Cysteine-free versus cysteine-containing medium in human HEK293T cells with control siRNA: proteome changes

HEK293T cells transfected with a non-targeting control siRNA were cultured for 24 h in medium lacking cysteine or in medium containing cysteine. Cysteine is needed for protein synthesis and glutathione, and its withdrawal triggers amino-acid starvation signalling. The study uses this setting to follow cysteine-regulated turnover of the ubiquitin ligase receptor LRRC58 and its substrate CDO1.

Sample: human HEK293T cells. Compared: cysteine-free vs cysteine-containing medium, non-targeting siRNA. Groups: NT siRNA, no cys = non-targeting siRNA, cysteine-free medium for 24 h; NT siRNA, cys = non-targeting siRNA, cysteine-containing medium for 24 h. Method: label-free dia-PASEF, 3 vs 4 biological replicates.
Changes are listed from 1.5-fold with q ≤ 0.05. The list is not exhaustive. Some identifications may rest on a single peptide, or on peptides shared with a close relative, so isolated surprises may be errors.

Of 5544 proteins compared, 26 were higher and 15 lower in “NT siRNA, no cys” than in “NT siRNA, cys”.

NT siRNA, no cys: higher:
symbol	description	fold change
ATF4	Cyclic AMP-dependent transcription factor ATF-4	13×
MT1F	Metallothionein-1F	5.9×
MT1X	Metallothionein-1X	5.4×
CEBPB	CCAAT/enhancer-binding protein beta	4.1×
SLC7A1	High affinity cationic amino acid transporter 1	2.7×
SLC7A5	Large neutral amino acids transporter small subunit 1	2.7×
SESN2	Sestrin-2	2.6×
NHSL1	NHS-like protein 1	2.6×
MID1IP1	Mid1-interacting protein 1	2.3×
SLIT2	Slit homolog 2 protein	2.2×
ZBED3	Zinc finger BED domain-containing protein 3	2.2×
ASNS	Asparagine synthetase [glutamine-hydrolyzing]	2.1×
PTPN13	Tyrosine-protein phosphatase non-receptor type 13	1.9×
GYG1	Glycogenin-1	1.9×
ATF3	Cyclic AMP-dependent transcription factor ATF-3	1.9×
MTHFD2	Bifunctional methylenetetrahydrofolate dehydrogenase/cyclohydrolase, mitochondrial	1.8×
OXLD1	Oxidoreductase-like domain-containing protein 1	1.7×
CBX4	E3 SUMO-protein ligase CBX4	1.7×
CEP131	Centrosomal protein of 131 kDa	1.7×
EIF4EBP1	Eukaryotic translation initiation factor 4E-binding protein 1	1.6×
COA5	Cytochrome c oxidase assembly factor 5	1.6×
NDUFS8	NADH dehydrogenase [ubiquinone] iron-sulfur protein 8, mitochondrial	1.6×
MSRB2	Methionine-R-sulfoxide reductase B2, mitochondrial	1.6×
ISCA2	Iron-sulfur cluster assembly 2 homolog, mitochondrial	1.5×
NDUFS5	NADH dehydrogenase [ubiquinone] iron-sulfur protein 5	1.5×
BCL7C	B-cell CLL/lymphoma 7 protein family member C	1.5×

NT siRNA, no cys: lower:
gene name	description	fold change
AMD1	S-adenosylmethionine decarboxylase proenzyme	3.1×
CHCHD2	Coiled-coil-helix-coiled-coil-helix domain-containing protein 2	2.7×
GLUL	Glutamine synthetase	2.7×
SDHAF2	Succinate dehydrogenase assembly factor 2, mitochondrial	2.4×
ANKRD10	Ankyrin repeat domain-containing protein 10	2.3×
PTTG1	Securin	1.8×
GABARAPL2	Gamma-aminobutyric acid receptor-associated protein-like 2	1.7×
PDCL	Phosducin-like protein	1.6×
ZNF580	Zinc finger protein 580	1.6×
CDC123	Translation initiation factor eIF2 assembly protein	1.6×
GMNN	Geminin	1.6×
KHDC4	KH homology domain-containing protein 4	1.6×
LRPAP1	Alpha-2-macroglobulin receptor-associated protein	1.6×
CDC25C	M-phase inducer phosphatase 3	1.6×
KPNA2	Importin subunit alpha-1	1.5×

The strongest rise is in ATF4, the master transcription factor of the integrated stress response, together with its targets ASNS, SESN2, CEBPB, ATF3, EIF4EBP1, MTHFD2 and the amino-acid transporters SLC7A1 and SLC7A5. Metallothioneins MT1F and MT1X also increase. Glutamine synthetase, AMD1 and CHCHD2 fall.